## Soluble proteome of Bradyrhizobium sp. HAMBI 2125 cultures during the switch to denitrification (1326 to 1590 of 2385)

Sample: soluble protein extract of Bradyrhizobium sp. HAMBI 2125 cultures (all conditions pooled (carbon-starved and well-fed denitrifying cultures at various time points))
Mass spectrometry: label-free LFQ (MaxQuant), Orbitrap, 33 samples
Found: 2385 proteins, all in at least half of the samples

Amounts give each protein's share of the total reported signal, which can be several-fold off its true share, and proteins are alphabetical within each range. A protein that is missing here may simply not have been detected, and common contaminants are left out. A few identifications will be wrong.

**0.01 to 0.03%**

| Gene or accession | Name |
| --- | --- |
| 376.73.peg.1022_1 | Two-component transcriptional response regulator, LuxR family |
| 376.73.peg.1276_1 | Beta-lactamase class C-like and penicillin binding proteins (PBPs) superfamily |
| 376.73.peg.1360_1 | SSU ribosomal protein S14p (S29e) @ SSU ribosomal protein S14p (S29e), zinc-independent |
| 376.73.peg.1383_1 | hypothetical protein |
| 376.73.peg.1802_1 | Transketolase, N-terminal section (EC 2.2.1.1) |
| 376.73.peg.1808_1 | hypothetical protein |
| 376.73.peg.1823_1 | hypothetical protein |
| 376.73.peg.1930_1 | hypothetical protein |
| 376.73.peg.1976_1 | Polyhydroxyalkanoic acid synthase |
| 376.73.peg.19_1 | hypothetical protein |
| 376.73.peg.206_1 | hypothetical protein |
| 376.73.peg.2073_1 | [Protein-PII] uridylyltransferase (EC 2.7.7.59) / |
| 376.73.peg.2135_1 | hypothetical protein |
| 376.73.peg.2150_1 | Histidine ammonia-lyase (EC 4.3.1.3) |
| 376.73.peg.2192_1 | Extracellular substrate-binding protein associated with quino(hemo)protein alcohol dehydrogenase |
| 376.73.peg.2194_1 | Quino(hemo)protein alcohol dehydrogenase, PQQ-dependent (EC 1.1.2.8) |
| 376.73.peg.2470_1 | RND efflux system, inner membrane transporter |
| 376.73.peg.2474_1 | hypothetical protein |
| 376.73.peg.2489_1 | Wax ester synthase/acyl-CoA:diacylglycerol acyltransferase |
| 376.73.peg.2502_1 | 1,2-phenylacetyl-CoA epoxidase, subunit B (EC 1.14.13.149) |
| 376.73.peg.2505_1 | 1,2-phenylacetyl-CoA epoxidase, subunit E (EC 1.14.13.149) |
| 376.73.peg.2563_1 | hypothetical protein |
| 376.73.peg.2575_1 | Magnesium and cobalt transport protein CorA |
| 376.73.peg.2613_1 | Two-component transcriptional response regulator, LuxR family |
| 376.73.peg.2649_1 | Cytochrome c553-like |
| 376.73.peg.2710_1 | Membrane-bound lytic murein transglycosylase B |
| 376.73.peg.2718_1 | Glycerol ABC transporter, ATP-binding protein GlpS |
| 376.73.peg.2969_1 | hypothetical protein |
| 376.73.peg.3004_1 | Aerobic carbon monoxide dehydrogenase molybdenum cofactor insertion protein CoxF |
| 376.73.peg.3013_1 | Formamidase (EC 3.5.1.49) |
| 376.73.peg.3042_1 | RND efflux system, membrane fusion protein |
| 376.73.peg.3077_1 | Tetratricopeptide TPR_2 repeat protein |
| 376.73.peg.3202_1 | Glutathione S-transferase (EC 2.5.1.18) |
| 376.73.peg.3205_1 | 2-hydroxychromene-2-carboxylate isomerase family protein |
| 376.73.peg.3223_1 | Ammonium transporter |
| 376.73.peg.3235_1 | 2-keto-4-pentenoate hydratase (EC 4.2.1.80) |
| 376.73.peg.3277_1 | 2-hydroxychromene-2-carboxylate isomerase/DsbA-like thioredoxin domain |
| 376.73.peg.3297_1 | Glutathione S-transferase |
| 376.73.peg.337_1 | hypothetical protein |
| 376.73.peg.3405_1 | Opine oxidase subunit A |
| 376.73.peg.3459_1 | Lysophospholipid transporter LplT / 2-acylglycerophosphoethanolamine acyltransferase (EC 2.3.1.40) / Acyl-[acyl-carrier-protein] synthetase (EC 6.2.1.20) |
| 376.73.peg.3518_1 | DNA polymerase III subunits gamma and tau (EC 2.7.7.7) |
| 376.73.peg.3527_1 | Transcriptional regulator, AsnC family |
| 376.73.peg.3545_1 | Fumarate/succinate/L-aspartate dehydrogenases |
| 376.73.peg.3566_1 | 4-hydroxythreonine-4-phosphate dehydrogenase (EC 1.1.1.262) |
| 376.73.peg.3573_1 | hypothetical protein |
| 376.73.peg.3593_1 | Phosphoribosylglycinamide formyltransferase (EC 2.1.2.2) |
| 376.73.peg.3612_1 | hypothetical protein |
| 376.73.peg.3622_1 | Cobalt-zinc-cadmium resistance protein CzcA |
| 376.73.peg.3664_1 | Sulfur oxidation protein SoxA |
| 376.73.peg.3719_1 | ABC transporter, permease protein 2 (cluster 1, maltose/g3p/polyamine/iron) |
| 376.73.peg.3770_1 | Gluconate 5-dehydrogenase (EC 1.1.1.69) |
| 376.73.peg.3779_1 | Epoxide hydrolase (EC 3.3.2.9) |
| 376.73.peg.3812_1 | Transcriptional regulator Atu4705, LysR family |
| 376.73.peg.3878_1 | ABC transporter, permease protein 2 (cluster 4, leucine/isoleucine/valine/benzoate) |
| 376.73.peg.3885_1 | ATP:Cob(I)alamin adenosyltransferase (EC 2.5.1.17) |
| 376.73.peg.3905_1 | hypothetical protein |
| 376.73.peg.3915_1 | hypothetical protein |
| 376.73.peg.3965_1 | 3-mercaptopyruvate sulfurtransferase (EC 2.8.1.2) |
| 376.73.peg.3966_1 | Rhodanese-related sulfurtransferase |
| 376.73.peg.4052_1 | oxidoreductase, short chaindehydrogenase |
| 376.73.peg.4099_1 | Guanine deaminase (EC 3.5.4.3) |
| 376.73.peg.4100_1 | Nucleoside ABC transporter, periplasmic nucleoside-binding protein |
| 376.73.peg.4106_1 | Allantoate amidohydrolase (EC 3.5.3.9) |
| 376.73.peg.4164_1 | hypothetical protein |
| 376.73.peg.4183_1 | hypothetical protein |
| 376.73.peg.4192_1 | hypothetical protein |
| 376.73.peg.4233_1 | hypothetical protein |
| 376.73.peg.4249_1 |  |
| 376.73.peg.4348_1 | 3-oxoacyl-[acyl-carrier protein] reductase (EC 1.1.1.100) |
| 376.73.peg.4390_1 | Acetyltransferase |
| 376.73.peg.4423_1 | Stresses-induced protein Ves (HutD) |
| 376.73.peg.4499_1 | Peptidase C14, caspase catalytic subunit p20 precursor |
| 376.73.peg.4518_1 | Aldose 1-epimerase (EC 5.1.3.3) |
| 376.73.peg.4528_1 | Nitric oxide reductase activation protein NorQ |
| 376.73.peg.4539_1 | Fructokinase (EC 2.7.1.4) |
| 376.73.peg.4595_1 | Glutathione S-transferase (EC 2.5.1.18) |
| 376.73.peg.4616_1 | tRNA threonylcarbamoyladenosine biosynthesis protein TsaE / Phosphotransferase involved in threonylcarbamoyladenosine t(6)A37 formation in tRNA |
| 376.73.peg.4618_1 | Nucleotidyl transferase possibly involved in threonylcarbamoyladenosine formation |
| 376.73.peg.462_1 | hypothetical protein |
| 376.73.peg.4631_1 | Iron-sulfur cluster assembly protein SufB |
| 376.73.peg.4649_1 | 3-hydroxyisobutyrate dehydrogenase family protein |
| 376.73.peg.4677_1 | Catalyzes the cleavage of p-aminobenzoyl-glutamate to p-aminobenzoate and glutamate, subunit B |
| 376.73.peg.4678_1 | Putative serine protease |
| 376.73.peg.4700_1 | Polyhydroxyalkanoic acid synthase |
| 376.73.peg.4709_1 | ABC transporter, substrate-binding protein (cluster 9, phospholipid) |
| 376.73.peg.4735_1 | 3-oxoacyl-[acyl-carrier protein] reductase (EC 1.1.1.100) |
| 376.73.peg.4875_1 | Acyl-CoA dehydrogenase |
| 376.73.peg.487_1 | GTP-binding protein Obg |
| 376.73.peg.4940_1 | TRAP transporter solute receptor, unknown substrate 3 |
| 376.73.peg.4961_1 | Glutathione S-transferase (EC 2.5.1.18) |
| 376.73.peg.5020_1 | UDP-N-acetylmuramoyl-tripeptide--D-alanyl-D-alanine ligase (EC 6.3.2.10) |
| 376.73.peg.5097_1 | 3-carboxy-cis,cis-muconate cycloisomerase (EC 5.5.1.2) |
| 376.73.peg.5108_1 | Aspartate ammonia-lyase (EC 4.3.1.1) |
| 376.73.peg.5233_1 | N-acyl-D-amino-acid deacylase (EC 3.5.1.81) |
| 376.73.peg.5255_1 | Scaffold protein for [4Fe-4S] cluster assembly ApbC, MRP-like |
| 376.73.peg.5306_1 | hypothetical protein |
| 376.73.peg.5336_1 | NADH-ubiquinone oxidoreductase chain H (EC 1.6.5.3) |
| 376.73.peg.5442_1 | Signal recognition particle receptor FtsY |
| 376.73.peg.5483_1 | Dephospho-CoA kinase (EC 2.7.1.24) |
| 376.73.peg.5591_1 | Flavin-binding family monooxygenase |
| 376.73.peg.5603_1 | Endoribonuclease L-PSP |
| 376.73.peg.5644_1 | hypothetical protein |
| 376.73.peg.5744_1 | Cyclohexanone monooxygenase (EC 1.14.13.22) |
| 376.73.peg.5784_1 | Alkyl hydroperoxide reductase subunit C-like protein |
| 376.73.peg.5811_1 | ABC transporter, substrate-binding protein (cluster 4, leucine/isoleucine/valine/benzoate) |
| 376.73.peg.5831_1 | Cytidylate kinase (EC 2.7.4.25) |
| 376.73.peg.5945_1 | Acyl-CoA dehydrogenase, long-chain specific (EC 1.3.8.8) |
| 376.73.peg.5956_1 | hypothetical protein |
| 376.73.peg.6017_1 | Cobalt-containing nitrile hydratase subunit alpha (EC 4.2.1.84) |
| 376.73.peg.6052_1 | Heat-inducible transcription repressor HrcA |
| 376.73.peg.6054_1 | Nucleoside 5-triphosphatase RdgB (dHAPTP, dITP, XTP-specific) (EC 3.6.1.66) |
| 376.73.peg.6082_1 | Ribose 5-phosphate isomerase A (EC 5.3.1.6) |
| 376.73.peg.6102_1 | Ribosomal protein L11 methyltransferase |
| 376.73.peg.6112_1 | Efflux ABC transporter, ATP-binding protein |
| 376.73.peg.6126_1 | hypothetical protein |
| 376.73.peg.6133_1 | Nitrate reductase cytochrome c550-type subunit |
| 376.73.peg.6135_1 | Periplasmic nitrate reductase component NapD |
| 376.73.peg.6160_1 | Signal transduction response regulator / Disease resistance domain-containing protein / Tetratricopeptide repeat-containing protein |
| 376.73.peg.6182_1 | Glutamyl-tRNA(Gln) amidotransferase subunit A-like protein |
| 376.73.peg.6232_1 | L-malyl-CoA/beta-methylmalyl-CoA lyase |
| 376.73.peg.6311_1 | NAD synthetase (EC 6.3.1.5) / Glutamine amidotransferase chain of NAD synthetase |
| 376.73.peg.6407_1 | Gfa-like protein |
| 376.73.peg.6434_1 | FOG: TPR repeat, SEL1 subfamily |
| 376.73.peg.6513_1 | Two-component transcriptional response regulator, LuxR family |
| 376.73.peg.6562_1 | hypothetical protein |
| 376.73.peg.6684_1 | Phosphopantetheine adenylyltransferase (EC 2.7.7.3) |
| 376.73.peg.6693_1 | Excinuclease ABC subunit A |
| 376.73.peg.6795_1 | 3-demethylubiquinol 3-O-methyltransferase (EC 2.1.1.64) @ 2-polyprenyl-6-hydroxyphenyl methylase (EC 2.1.1.222) |
| 376.73.peg.6838_1 | Membrane-bound lytic murein transglycosylase B |
| 376.73.peg.6881_1 | Uncharacterized membrane anchored protein Mext_4159 |
| 376.73.peg.6882_1 | hypothetical protein |
| 376.73.peg.6900_1 | hypothetical protein |
| 376.73.peg.694_1 | Dihydrodipicolinate synthase family |
| 376.73.peg.6964_1 | 6-carboxy-5,6,7,8-tetrahydropterin synthase (EC 4.1.2.50) |
| 376.73.peg.7102_1 | Serine acetyltransferase (EC 2.3.1.30) |
| 376.73.peg.7124_1 | hypothetical protein |
| 376.73.peg.7129_1 | Na+/H+-dicarboxylate symporter |
| 376.73.peg.7170_1 | Magnesium and cobalt efflux protein CorC |
| 376.73.peg.725_1 | Glutamate Aspartate periplasmic binding protein precursor GltI (TC 3.A.1.3.4) |
| 376.73.peg.7263_1 | ABC transporter, permease protein 2 (cluster 4, leucine/isoleucine/valine/benzoate) |
| 376.73.peg.7272_1 | Chemotaxis regulator - transmits chemoreceptor signals to flagellar motor components CheY |
| 376.73.peg.7289_1 | TonB-dependent hemin, ferrichrome receptor |
| 376.73.peg.7298_1 | ABC transporter, substrate-binding protein (cluster 1, maltose/g3p/polyamine/iron) |
| 376.73.peg.7307_1 | Intramembrane protease RasP/YluC, implicated in cell division based on FtsL cleavage |
| 376.73.peg.7310_1 | Undecaprenyl diphosphate synthase (EC 2.5.1.31) |
| 376.73.peg.7401_1 | Stress response diiron-containing protein YciF |
| 376.73.peg.7436_1 | Dihydrodipicolinate synthase family protein bll7272 |
| 376.73.peg.7450_1 | hypothetical protein |
| 376.73.peg.7513_1 | Enoyl-[acyl-carrier-protein] reductase |
| 376.73.peg.7569_1 | Protease II (EC 3.4.21.83) |
| 376.73.peg.7577_1 | N-succinyl-L,L-diaminopimelate desuccinylase (EC 3.5.1.18) |
| 376.73.peg.7596_1 | hypothetical protein |
| 376.73.peg.7599_1 | Colicin V production protein |
| 376.73.peg.7619_1 | hypothetical protein |
| 376.73.peg.7677_1 | GcrA cell cycle regulator |
| 376.73.peg.7775_1 | FIG043197: Inositol monophosphatase family protein |
| 376.73.peg.781_1 | Kup system potassium uptake protein |
| 376.73.peg.792_1 | (R)-citramalate synthase (EC 2.3.1.182) |
| 376.73.peg.7988_1 | Selenium-binding protein SSO2860 |
| 376.73.peg.8014_1 | Amidase family protein bll0246 |
| 376.73.peg.8166_1 | Optional hypothetical component of the B12 transporter BtuN |
| 376.73.peg.8270_1 | FIG006581: hypothetical protein |
| 376.73.peg.8286_1 | ABC transporter, substrate-binding protein (cluster 4, leucine/isoleucine/valine/benzoate) |
| 376.73.peg.8289_1 | hypothetical protein |
| 376.73.peg.8415_1 | Quinolinate phosphoribosyltransferase [decarboxylating] (EC 2.4.2.19) |
| 376.73.peg.8432_1 | Ribosomal large subunit pseudouridine synthase B (EC 5.4.99.22) |
| 376.73.peg.8503_1 | hypothetical protein |
| 376.73.peg.925_1 | Glucose-fructose oxidoreductase (EC 1.1.99.28) |
| 376.73.peg.932_1 | Putative sugar kinase |
| 376.73.peg.940_1 | Dehydratase, IlvD/Edd family |

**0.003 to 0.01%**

| Id | Protein |
| --- | --- |
| 376.73.peg.1031_1 | TRAP-type C4-dicarboxylate transport system, periplasmic component |
| 376.73.peg.1198_1 | Uncharacterized protein ImpC |
| 376.73.peg.1542_1 | hypothetical protein |
| 376.73.peg.1583_1 | hypothetical protein |
| 376.73.peg.1621_1 | Putative short-chain dehydrogenase |
| 376.73.peg.1635_1 | hypothetical protein |
| 376.73.peg.1713_1 | Hydantoin racemase (EC 5.1.99.5) |
| 376.73.peg.1813_1 | Glutamine--fructose-6-phosphate transaminase (isomerizing), isomerase subunit (EC 2.6.1.16) |
| 376.73.peg.1814_1 | Glucosamine-1-phosphate guanylyltransferase |
| 376.73.peg.1986_1 | Tripartite tricarboxylate transporter TctC family |
| 376.73.peg.2186_1 | Methanol dehydrogenase large subunit protein (EC 1.1.2.7) |
| 376.73.peg.2209_1 | putative methanol oxidation protein |
| 376.73.peg.2215_1 | Efflux ABC transporter, ATP-binding protein |
| 376.73.peg.2323_1 | Malonyl-CoA decarboxylase (EC 4.1.1.9) |
| 376.73.peg.2329_1 | Coenzyme PQQ synthesis protein B |
| 376.73.peg.2360_1 | Trehalose synthase (EC 5.4.99.16) |
| 376.73.peg.2570_1 | DnaJ-class molecular chaperone CbpA |
| 376.73.peg.2584_1 | hypothetical protein |
| 376.73.peg.2586_1 | 3,4-dihydroxyphenylacetate 2,3-dioxygenase (EC 1.13.11.15) |
| 376.73.peg.2659_1 | Cell division organizing protein PopZ |
| 376.73.peg.2730_1 | Acyl-CoA dehydrogenase |
| 376.73.peg.2763_1 | Oxidoreductase, GMC family |
| 376.73.peg.2788_1 | 2-haloalkanoic acid dehalogenase (EC 3.8.1.2) |
| 376.73.peg.2824_1 | Glutamate Aspartate transport system permease protein GltJ (TC 3.A.1.3.4) |
| 376.73.peg.2920_1 | Enoyl-CoA hydratase/isomerase |
| 376.73.peg.3135_1 | Molybdopterin synthase catalytic subunit MoaE (EC 2.8.1.12) |
| 376.73.peg.3146_1 | hypothetical protein |
| 376.73.peg.3161_1 | FIG00003370: Multicopper polyphenol oxidase |
| 376.73.peg.3221_1 | hypothetical protein |
| 376.73.peg.335_1 | Transcriptional regulator, GntR family domain / Aspartate aminotransferase (EC 2.6.1.1) |
| 376.73.peg.3440_1 | Positive regulator of CheA protein activity (CheW) |
| 376.73.peg.3455_1 | Nicotinate phosphoribosyltransferase (EC 6.3.4.21) |
| 376.73.peg.3517_1 | Nucleoid-associated protein YaaK |
| 376.73.peg.3643_1 | hypothetical protein |
| 376.73.peg.3646_1 | Radical SAM protein required for addition of adenosine to hopane skeleton, HpnH |
| 376.73.peg.38_1 | Carbonic anhydrase, beta class (EC 4.2.1.1) |
| 376.73.peg.397_1 | Aminotransferase, class III |
| 376.73.peg.4028_1 | hypothetical protein |
| 376.73.peg.4239_1 | GTP cyclohydrolase II homolog |
| 376.73.peg.4466_1 |  |
| 376.73.peg.4611_1 | 2-methoxy-6-polyprenyl-1,4-benzoquinol methylase (EC 2.1.1.201) |
| 376.73.peg.4644_1 | Thiol peroxidase, Bcp-type (EC 1.11.1.15) |
| 376.73.peg.4741_1 | 5-carboxymethyl-2-hydroxymuconate delta-isomerase( EC:5.3.3.10 ) |
| 376.73.peg.4777_1 | hypothetical protein |
| 376.73.peg.4813_1 | Fucose operon fucU protein |
| 376.73.peg.4824_1 | Cytochrome c |
| 376.73.peg.4998_1 | 2-Keto-3-deoxy-D-manno-octulosonate-8-phosphate synthase (EC 2.5.1.55) |
| 376.73.peg.499_1 | hypothetical protein |
| 376.73.peg.5008_1 | Cell division protein FtsZ |
| 376.73.peg.5161_1 | hypothetical protein |
| 376.73.peg.5162_1 | Monoamine oxidase (1.4.3.4) |
| 376.73.peg.5163_1 | TonB-dependent receptor |
| 376.73.peg.5210_1 | Histidinol-phosphatase [alternative form] (EC 3.1.3.15) |
| 376.73.peg.5301_1 | mandelate racemase/muconate lactonizing enzyme family protein |
| 376.73.peg.5344_1 | Ribonuclease J (endonuclease and 5 exonuclease) |
| 376.73.peg.5379_1 | Coproporphyrinogen III oxidase, oxygen-independent (EC 1.3.99.22) |
| 376.73.peg.5500_1 | Pantothenate kinase (EC 2.7.1.33) |
| 376.73.peg.5556_1 | Shikimate 5-dehydrogenase I alpha (EC 1.1.1.25) |
| 376.73.peg.5585_1 | Acyl-CoA dehydrogenase |
| 376.73.peg.5686_1 | Coproporphyrinogen III oxidase, aerobic (EC 1.3.3.3) |
| 376.73.peg.5703_1 | Thiamine pyrophosphate-requiring enzymes |
| 376.73.peg.5742_1 | TesB-like acyl-CoA thioesterase 2 |
| 376.73.peg.5769_1 | Oxidoreductase, GMC family |
| 376.73.peg.5946_1 | hypothetical protein |
| 376.73.peg.5982_1 | hypothetical protein |
| 376.73.peg.6009_1 | hypothetical protein |
| 376.73.peg.6056_1 | ABC transporter, substrate-binding protein (cluster 4, leucine/isoleucine/valine/benzoate) |
| 376.73.peg.6120_1 | hypothetical protein |
| 376.73.peg.6264_1 | Hydroxymethylpyrimidine ABC transporter, substrate-binding component |
| 376.73.peg.6335_1 | Xylulose-5-phosphate phosphoketolase (EC 4.1.2.9) @ Fructose-6-phosphate phosphoketolase (EC 4.1.2.22) |
| 376.73.peg.6454_1 | 2-polyprenyl-6-methoxyphenol hydroxylase |
| 376.73.peg.6493_1 | Two-component system sensor histidine kinase/response regulator hybrid |
| 376.73.peg.6516_1 | Acetylornithine deacetylase (EC 3.5.1.16) |
| 376.73.peg.6545_1 | hypothetical protein |
| 376.73.peg.6713_1 | Enoyl-CoA hydratase (EC 4.2.1.17) |
| 376.73.peg.6890_1 | Transcription-repair coupling factor |
| 376.73.peg.6901_1 | ParA-like protein |
| 376.73.peg.7015_1 | RND efflux system, inner membrane transporter |
| 376.73.peg.7054_1 | ABC transporter, substrate-binding protein (cluster 4, leucine/isoleucine/valine/benzoate) |
| 376.73.peg.7151_1 | 2-oxo-hepta-3-ene-1,7-dioic acid hydratase (EC 4.2.-.-) |
| 376.73.peg.7172_1 | Transcriptional regulator |
| 376.73.peg.724_1 | Acyl-CoA dehydrogenase |
| 376.73.peg.7356_1 | hypothetical protein |
| 376.73.peg.7409_1 | Peptide-methionine (R)-S-oxide reductase MsrB (EC 1.8.4.12) |
| 376.73.peg.7556_1 | L-lactate permease |
| 376.73.peg.7610_1 | Precorrin-4 C(11)-methyltransferase (EC 2.1.1.133) |
| 376.73.peg.7733_1 | hypothetical protein |
| 376.73.peg.7923_1 | FIG00613342: Bacterial patatin-like phospholipase domain containing protein |
| 376.73.peg.798_1 | hypothetical protein |
| 376.73.peg.8138_1 | 16S rRNA processing protein RimM |
| 376.73.peg.8292_1 | Membrane-bound lytic murein transglycosylase B |
| 376.73.peg.8349_1 | L-alanine-DL-glutamate epimerase (EC 5.1.1.n1) |
| 376.73.peg.8428_1 | hypothetical protein |
| 376.73.peg.8439_1 | Signal transduction histidine kinase CheA / CheY-like domain |